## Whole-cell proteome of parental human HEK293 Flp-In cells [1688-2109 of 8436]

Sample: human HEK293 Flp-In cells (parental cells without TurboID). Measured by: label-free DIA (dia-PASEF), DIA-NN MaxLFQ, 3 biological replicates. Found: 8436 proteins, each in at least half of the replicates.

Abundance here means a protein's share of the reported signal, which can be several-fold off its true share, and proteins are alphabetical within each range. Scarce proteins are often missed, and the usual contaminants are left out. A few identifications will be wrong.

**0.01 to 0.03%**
- AAMP
- ABRACL
- ACACA
- ACYP1
- ADI1
- ADNP
- AFG3L2
- AGPS
- AIF1L
- AKAP1
- AKAP10
- AKT1S1
- ALDH5A1
- AP2A2
- AP2S1
- AP3B1
- AP3D1
- APOO
- ARF6
- ARFGAP1
- ARFIP1
- ARGLU1
- ARHGAP1
- ARL1
- ARL2
- ARL6IP5
- ATP1B1
- ATP2B1
- ATP5IF1
- ATP6AP2
- ATPAF1
- ATXN2
- BANF1
- BAX
- BAZ1B
- BCAS2
- BUD31
- C17orf75
- C8orf33
- CALD1
- CAPN1
- CARHSP1
- CASP3
- CC2D1A
- CCDC71
- CD46
- CDC73
- CDIPT
- CDK2
- CFAP20
- CFAP298
- CHMP2B
- CHMP5
- CKS2
- CLIP1
- CLPB
- CLPX
- CNOT1
- CNOT3
- COA3
- COIL
- COPS6
- COPS7A
- CORO1B
- COTL1
- CSTF1
- CTBP1
- CTBP2
- CTH
- CTNND1
- CUL3
- CWC15
- CYB5A
- CYFIP1
- CZIB
- DAP3
- DDX19A
- DDX54
- DERPC
- DHX34
- DIAPH3
- DNAJC2
- DOCK11
- DOP1B
- DPM3
- DPP3
- DRAP1
- DYNLL1
- ECI2
- EHD1
- EIF2A
- EIF2B3
- EIF2B5
- EIF4EBP1
- ENOPH1
- EPB41L3
- EPCAM
- ERCC6L
- ERP44
- ETHE1
- EXOSC6
- FAF1
- FBXO42
- FDX1
- FHOD1
- FIP1L1
- FLOT1
- FMR1
- FTO
- GAPVD1
- GATAD2B
- GCFC2
- GEMIN7
- GEMIN8
- GHDC
- GLMN
- GLUL
- GMNN
- GPD2
- GPKOW
- GSK3A
- GTF2F2
- GTF3C5
- GTPBP1
- GYS1
- HAGH
- HDAC1
- HEATR1
- HGS
- HGSNAT
- HIBADH
- HIGD1A
- HLA-A
- HMGN2
- HMOX2
- HSP90AB4P
- HSPA14
- HYPK
- IDH2
- IK
- ILVBL
- IMP3
- IWS1
- JUN
- KANK2
- KAT6A
- KIF11
- KIF1A
- KIF2C
- KLC2
- KPNA1
- KRI1
- KRR1
- KYAT3
- LAMA5
- LARP4B
- LAS1L
- LMAN1
- LRRC8E
- LSM1
- LSM14A
- LSM6
- LUC7L
- LYPLA2
- LYRM7
- MANF
- MBD3
- MCMBP
- MCRIP1
- METAP2
- MGST1
- MICU2
- MLEC
- MMTAG2
- MMUT
- MOB4
- MOGS
- MRPL11
- MRPL13
- MRPL22
- MRPL24
- MRPL37
- MRPL46
- MRPL47
- MRPL49
- MRPL58
- MRPS27
- MRPS31
- MRPS34
- MRPS6
- MTCH1
- MTX2
- MYO18A
- NAT10
- NCAPD2
- NCAPG
- NCAPH
- NCBP1
- NDUFA10
- NDUFB3
- NDUFS5
- NEPRO
- NIFK
- NIP7
- NIPSNAP3A
- NME3
- NOC4L
- NOP10
- NOP16
- NPM3
- NRDC
- NT5DC1
- NTPCR
- NUBP1
- NUCB2
- NUMA1
- NUP35
- NUP43
- NUP88
- OCIAD1
- PACSIN2
- PAK1IP1
- PAXX
- PCYOX1
- PDCD11
- PDCL3
- PDHX
- PDXDC1
- PDXK
- PELP1
- PES1
- PGK2
- PGP
- PHF5A
- PHLDB3
- PHPT1
- PI4K2A
- PINX1
- PITRM1
- PLAA
- PLPBP
- PMM2
- PMS1
- PNO1
- POLDIP3
- POLR2C
- POLR2L
- PPME1
- PPOX
- PPP6C
- PPT1
- PQBP1
- PRCP
- PRIM2
- PRKAR1A
- PRKAR2B
- PRPF38A
- PSME2
- PSMF1
- PSMG1
- PSMG2
- PSPH
- PTCD3
- PTMS
- PWP1
- QPRT
- QTRT1
- RAB8A
- RABL6
- RAD21
- RAD54B
- RAI14
- RAVER1
- RBM10
- RBM22
- RELA
- RFC3
- RIDA
- RNF123
- RNMT
- ROMO1
- RP2
- RRBP1
- RUFY1
- SACM1L
- SAMM50
- SAR1B
- SCAMP1
- SCARB1
- SCFD1
- SCYL2
- SEC31A
- SETDB1
- SH3GLB1
- SH3GLB2
- SHPK
- SHTN1
- SIN3A
- SLC12A2
- SLC16A1
- SLC25A10
- SLC2A1
- SMARCA4
- SNAP29
- SNX1
- SNX27
- SNX5
- SPAG9
- SQOR
- SRP72
- SRSF5
- STAG2
- STAM
- STAT1
- SWAP70
- TACO1
- TBC1D15
- TBCD
- TBRG4
- THOC1
- THOP1
- TLE3
- TM9SF3
- TMED5
- TMEM205
- TMEM263
- TMOD3
- TMT1A
- TNPO3
- TRIP6
- TRMT10C
- TRMT6
- TRUB1
- TSR2
- TST
- TWF1
- UBA3
- UBE2C
- UBE3C
- UBQLN4
- UBR4
- UBTF
- UBXN7
- UFC1
- USP10
- USP11
- UTP18
- UTP4
- VAPA
- VPS51
- WDR11
- WDR3
- WDR44
- WDR62
- WNK1
- YME1L1
- ZC3H15
- ZMYM3
- ZNF462
- ZNF638
- ZNRD2
- ZW10
- ZYX

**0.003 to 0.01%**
- AKAP8L
- AP3M1
- ATOX1
- ATP6V1H
- BID
- C11orf98
- CAMLG
- CHAMP1
- CIT
- CNOT9
- CWF19L1
- DDX20
- DFFA
- EFL1
- EIF2D
- EIF4A2
- ENY2
- EPS15
- EXOSC2
- EXOSC8
- FANCI
- FYCO1
- GINS2
- GNA11
- HSCB
- IGBP1
- INPPL1
- LACTB2
- LLPH
- MDN1
- MED16
- MRPL15
- MRPL17
- MRPL4
- MRPL41
- MRPL54
- MRPS18B
- MT-ND4
- NDUFA2
- NFYC
- OSBPL9
- PDCD2L
- PM20D2
- POLR1D
- PPP4C
- PPP6R1
- PRP4K
- PTBP2
- RAB5B
- SCPEP1
- SFXN4
- SKIC2
- SRSF4
- STRN3
- TMEM14C
- UBAC1
- UFL1
- VAMP7
- VPS50